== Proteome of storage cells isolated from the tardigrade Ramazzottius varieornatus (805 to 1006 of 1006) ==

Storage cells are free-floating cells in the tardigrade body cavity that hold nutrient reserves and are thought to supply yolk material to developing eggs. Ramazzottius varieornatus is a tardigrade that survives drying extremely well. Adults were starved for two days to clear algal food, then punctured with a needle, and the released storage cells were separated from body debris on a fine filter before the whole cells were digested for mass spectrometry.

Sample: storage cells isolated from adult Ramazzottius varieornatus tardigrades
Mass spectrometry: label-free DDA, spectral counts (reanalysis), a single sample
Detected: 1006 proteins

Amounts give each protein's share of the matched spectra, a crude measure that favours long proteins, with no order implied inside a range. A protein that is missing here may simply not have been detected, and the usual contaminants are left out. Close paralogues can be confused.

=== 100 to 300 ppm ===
cox2 – Cytochrome c oxidase subunit 2
MAHS – Mitochondrial-abundant heat soluble protein
RvY_00296-1 – CS domain-containing protein
RvY_00339-1 – CUB domain-containing protein
RvY_00385-1 – UV excision repair protein RAD23
RvY_00396-1 – Uncharacterized protein
RvY_00407-1 – Uncharacterized protein
RvY_00441-1 – NADPH-dependent FMN reductase-like domain-containing protein
RvY_00525-1 – glutathione transferase
RvY_00770-1 – Bulb-type lectin domain-containing protein
RvY_00787-1 – Proteasome subunit alpha type
RvY_00794-1 – Peptidase M20 domain-containing protein 2
RvY_00971-1 – Nose resistant-to-fluoxetine protein N-terminal domain-containing protein
RvY_01125-1 – Uncharacterized protein
RvY_01156-1 – Uncharacterized protein
RvY_01169-1 – Acyltransferase
RvY_01174-1 – Uncharacterized protein
RvY_01314-1 – Uncharacterized protein
RvY_01324-1 – Spaetzle domain-containing protein
RvY_01363-1 – Cytochrome c oxidase subunit 4
RvY_01498-1 – Short-chain dehydrogenase/reductase 3
RvY_01555-1 – Adenylosuccinate lyase
RvY_01620-1 – Mitochondrial proton/calcium exchanger protein
RvY_01969-1 – NADH dehydrogenase [ubiquinone] 1 subunit C2
RvY_01982-1 – Uncharacterized protein
RvY_01983-1 – Uncharacterized protein
RvY_02049-1 – GCS light chain
RvY_02123-1 – Uncharacterized protein
RvY_02171-1 – Succinate--CoA ligase
RvY_02256-1 – Uncharacterized protein
RvY_02406-1 – Pirin
RvY_02438-1 – SAHS11
RvY_02782-1 – DNA damage-binding protein 1
RvY_02798-1 – Uncharacterized protein
RvY_02983-1 – RRM domain-containing protein
RvY_03213-1 – MD-2-related lipid-recognition domain-containing protein
RvY_03281-1 – Protein phosphatase inhibitor 2
RvY_03446-1 – Uncharacterized protein
RvY_03526-1 – Cadherin domain-containing protein
RvY_03585-1 – Uncharacterized protein
RvY_03710-1 – SUEL-type lectin domain-containing protein
RvY_03747-1 – Glycine zipper domain-containing protein
RvY_03754-1 – Superoxide dismutase
RvY_03918-1 – NADH-cytochrome b5 reductase
RvY_03923-1 – Methyltransferase type 11 domain-containing protein
RvY_03938-1 – GH18 domain-containing protein
RvY_03984-1 – ethanolamine kinase
RvY_04026-1 – AB hydrolase-1 domain-containing protein
RvY_04151-1 – Protein alan shepard
RvY_04191 – Uncharacterized protein
RvY_04192-1 – LolA-like domain-containing protein
RvY_04218-1 – Uncharacterized protein
RvY_04262-1 – Uncharacterized protein
RvY_04311-1 – Malectin domain-containing protein
RvY_04358-1 – Peptidyl-prolyl cis-trans isomerase
RvY_04523-1 – acireductone dioxygenase (Fe(2+)-requiring)
RvY_04597-1 – Fe2OG dioxygenase domain-containing protein
RvY_04718-1 – RRM domain-containing protein
RvY_04739-1 – Protein sleepless
RvY_04900-1 – 26S proteasome non-ATPase regulatory subunit 8
RvY_04934-1 – SOD_CuZN7
RvY_04963-1 – Trans-1,2-dihydrobenzene-1,2-diol dehydrogenase
RvY_05119-1 – ADP-ribosylation factor
RvY_05162-1 – Uncharacterized protein
RvY_05189-1 – mannose-1-phosphate guanylyltransferase
RvY_05237-1 – Sorbitol dehydrogenase
RvY_05240-1 – DUF19 domain-containing protein
RvY_05250-1 – F-actin-capping protein subunit alpha
RvY_05319-1 – Pyruvate dehydrogenase E1 component subunit beta
RvY_05471-1 – Hypoxia up-regulated protein 1
RvY_05594-1 – cathepsin X
RvY_05711-1 – Acyl carrier protein
RvY_05740-1 – mannitol 2-dehydrogenase
RvY_05748-1 – Uncharacterized protein
RvY_05921-1 – Thioredoxin domain-containing protein
RvY_05966 – Tropomodulin
RvY_06036-1 – PAW domain-containing protein
RvY_06251-1 – Cyclase
RvY_06399-1 – Mitogen-activated protein kinase
RvY_06574-1 – Uncharacterized protein
RvY_06597-1 – DJ-1/PfpI domain-containing protein
RvY_06625-1 – MARVEL domain-containing protein
RvY_06637-1 – J domain-containing protein
RvY_06739-1 – WAP domain-containing protein
RvY_06740-1 – UPAR/Ly6 domain-containing protein
RvY_07022-1 – Ubiquitin-conjugating enzyme E2 G2
RvY_07173-1 – Methylcrotonoyl-CoA carboxylase subunit alpha, mitochondrial
RvY_07189-1 – Chitin-binding type-2 domain-containing protein
RvY_07219 – 6-pyruvoyl tetrahydrobiopterin synthase
RvY_07263-1 – Large ribosomal subunit protein eL28
RvY_07290-1 – Chitin-binding type-2 domain-containing protein
RvY_07339-1 – Small ubiquitin-related modifier
RvY_07380-1 – ATP synthase F(0) complex subunit e, mitochondrial
RvY_07427-1 – Acylamino-acid-releasing enzyme
RvY_07594-1 – CUB domain-containing protein
RvY_07661-1 – Surfeit locus protein 4 homolog
RvY_07763-1 – peptide-methionine (S)-S-oxide reductase
RvY_07960-1 – UBX domain-containing protein
RvY_08196-1 – Chitin-binding type-2 domain-containing protein
RvY_08450-1 – Uncharacterized protein
RvY_08640-1 – Uncharacterized protein
RvY_08664-1 – Ferrochelatase
RvY_08820-1 – small monomeric GTPase
RvY_08902-1 – porphobilinogen synthase
RvY_08925 – V-type proton ATPase subunit E
RvY_08932-1 – Uncharacterized protein
RvY_08964 – Uncharacterized protein
RvY_08975-1 – Coatomer subunit beta'
RvY_09018-1 – 3-hydroxyacyl-CoA dehydrogenase type-2
RvY_09320-1 – Glutaredoxin domain-containing protein
RvY_09370-1 – Small ribosomal subunit protein uS12
RvY_09451-1 – Cathepsin L
RvY_09654 – L-serine deaminase
RvY_09676-1 – 26S proteasome non-ATPase regulatory subunit 13
RvY_09782 – Peptide-methionine (R)-S-oxide reductase
RvY_09798-1 – L-2-hydroxyglutarate dehydrogenase, mitochondrial
RvY_09800-1 – Proteasome subunit alpha type
RvY_09809-1 – Probable prefoldin subunit 6
RvY_09905-1 – Uncharacterized protein
RvY_10003-1 – Beta-galactosidase
RvY_10063-1 – Uncharacterized protein
RvY_10211-1 – Translocon-associated protein subunit beta
RvY_10229-1 – Alpha-galactosidase
RvY_10245-1 – Small ribosomal subunit protein uS17
RvY_10246-1 – DNA sliding clamp PCNA
RvY_10361-1 – D-3-phosphoglycerate dehydrogenase
RvY_10399-1 – Purple acid phosphatase
RvY_10435-1 – palmitoyl-protein hydrolase
RvY_10436-1 – V-type proton ATPase subunit G
RvY_10490-1 – Glycosyltransferase N-terminal domain-containing protein
RvY_10497-1 – Peptidase metallopeptidase domain-containing protein
RvY_10529 – small monomeric GTPase
RvY_10575-1 – Uncharacterized protein
RvY_10577-1 – Uncharacterized protein
RvY_10894-1 – SOD_CuZN14
RvY_11117-1 – PPM-type phosphatase domain-containing protein
RvY_11299 – cGMP-dependent protein kinase
RvY_11360-1 – DUF1264 domain-containing protein
RvY_11608-1 – Large ribosomal subunit protein eL34
RvY_11859-1 – GTP-binding nuclear protein
RvY_11888-1 – Calcium-transporting ATPase
RvY_11908-1 – MATH domain-containing protein
RvY_11977-1 – Uncharacterized protein
RvY_12009 – Uncharacterized protein
RvY_12068-1 – ATP synthase subunit b
RvY_12169-1 – Cystatin domain-containing protein
RvY_12529-1 – Metalloendopeptidase
RvY_12537-1 – Uncharacterized protein
RvY_12590 – Uncharacterized protein
RvY_12940-1 – Aminopeptidase P N-terminal domain-containing protein
RvY_13049-1 – P-type domain-containing protein
RvY_13067-1 – Putative alpha-L-fucosidase
RvY_13573-1 – Cytochrome b5
RvY_13874-1 – Beta-ureidopropionase
RvY_14124-1 – Rho GDP-dissociation inhibitor 3
RvY_14218-1 – Choline/carnitine acyltransferase domain-containing protein
RvY_14572 – Succinate dehydrogenase [ubiquinone] flavoprotein subunit, mitochondrial
RvY_14843-1 – Uncharacterized protein
RvY_14860-1 – Adenylate kinase active site lid domain-containing protein
RvY_15001-1 – Chitin-binding type-2 domain-containing protein
RvY_15091-1 – EF-hand domain-containing protein
RvY_15197-1 – Lysosomal Pro-X carboxypeptidase
RvY_15264-1 – Peptidase S1 domain-containing protein
RvY_15433-1 – Reelin domain-containing protein
RvY_15449-1 – TOG domain-containing protein
RvY_15496-1 – Cyclase
RvY_15497-1 – Cyclase
RvY_15762-1 – Mevalonate kinase
RvY_15817-1 – Phosphomevalonate kinase
RvY_15822-1 – AAA+ ATPase domain-containing protein
RvY_15860 – Archease domain-containing protein
RvY_15866-1 – Large ribosomal subunit protein P1
RvY_15940-1 – Short-chain specific acyl-CoA dehydrogenase, mitochondrial
RvY_16021-1 – K Homology domain-containing protein
RvY_16068-1 – Uncharacterized protein
RvY_16167-1 – SEA domain-containing protein
RvY_16239-1 – N-acetyltransferase domain-containing protein
RvY_16352-1 – maleylacetoacetate isomerase
RvY_16434-1 – Methionine aminopeptidase 2
RvY_16533-1 – Zinc finger Ran-binding domain-containing protein 2
RvY_16815-1 – SCP domain-containing protein
RvY_16836-1 – GH16 domain-containing protein
RvY_17040-1 – Ras-related protein Rab-25
RvY_17201-1 – Acetyltransferase component of pyruvate dehydrogenase complex
RvY_17455-1 – Calponin
RvY_17495-1 – Electron transfer flavoprotein subunit alpha
RvY_17687-1 – Interferon-related developmental regulator N-terminal domain-containing protein
RvY_17765-1 – Skp1-related protein
RvY_17919 – Globin domain-containing protein
RvY_18109-1 – Clathrin light chain
RvY_18167-1 – Dynein light chain
RvY_18222-1 – FABP1
RvY_18224-1 – Ubiquitin-like-conjugating enzyme ATG3
RvY_18230-1 – Methanethiol oxidase
RvY_18368-1 – Proteasome subunit beta
RvY_18491 – Uncharacterized protein
RvY_18505 – Uncharacterized protein
RvY_18619-1 – NADH dehydrogenase [ubiquinone] iron-sulfur protein 3, mitochondrial
RvY_18979-1 – Inorganic pyrophosphatase
RvY_19059-1 – CSC1/OSCA1-like 7TM region domain-containing protein
RvY_19294-1 – dihydropyrimidinase
RvY_19358-1 – Polysaccharide lyase 14 domain-containing protein